== Phosphatidylserine decarboxylase proenzyme 3 (PSD3), Arabidopsis thaliana ==

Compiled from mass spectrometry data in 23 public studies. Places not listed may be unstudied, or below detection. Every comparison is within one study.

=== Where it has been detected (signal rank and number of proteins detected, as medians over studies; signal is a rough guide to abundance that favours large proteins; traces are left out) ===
root — no. 1600 of 5700 (6 studies, 1300 to 4000)
cell suspension culture — no. 1900 of 4800 (1 study)
leaf — no. 1900 of 3200 (5 studies, 1700 to 2600)
seedling — no. 2500 of 4700 (3 studies, 1700 to 2700)
leaf epidermis — no. 2200 of 3700 (1 study)
leaf epidermis (Arabidopsis thaliana with Fusarium graminearum) — no. 2300 of 3600 (1 study)
seed — no. 3500 of 7800 (1 study)
mature pollen — no. 2600 of 3700 (1 study)
shoot — no. 3500 of 6000 (3 studies, 3100 to 4100)
whole plant — no. 5700 of 8400 (2 studies, 4400 to 7000)

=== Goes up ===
pNHP2 line vs wild type — leaves of 28-day-old Arabidopsis thaliana plants — 1.7× (n=3)
Cvi-0 vs Col-0, imbibed seeds, polysomal fraction — seeds of Arabidopsis thaliana accession Cvi-0 vs seeds of Arabidopsis thaliana accession Col-0 — 2.8× (n=3)
nitrogen starvation vs control with nitrogen — Arabidopsis thaliana Col-0 plants — 1.7× (n=4)
nitrogen starvation vs control with nitrogen, in atg8 nine-gene mutant — Arabidopsis thaliana plants — 1.5× (n=4)

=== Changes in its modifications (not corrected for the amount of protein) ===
S31 phosphorylation (A4GNA8): phosphate vs phosphate-starved — Arabidopsis thaliana suspension cell cultures — 17× higher (n=4)
S31 phosphorylation (A4GNA8): phosphate vs phosphite — Arabidopsis thaliana suspension cell cultures — 4.6× higher (n=3)
S35 phosphorylation (A4GNA8): phosphate vs phosphate-starved — Arabidopsis thaliana suspension cell cultures — 17× higher (n=4)
S35 phosphorylation (A4GNA8): phosphate vs phosphite — Arabidopsis thaliana suspension cell cultures — 4.6× higher (n=3)
S37 phosphorylation (A4GNA8): phosphate vs phosphate-starved — Arabidopsis thaliana suspension cell cultures — 18× higher (n=4)
S37 phosphorylation (A4GNA8): phosphite vs phosphate-starved — Arabidopsis thaliana suspension cell cultures — 4.6× higher (n=3)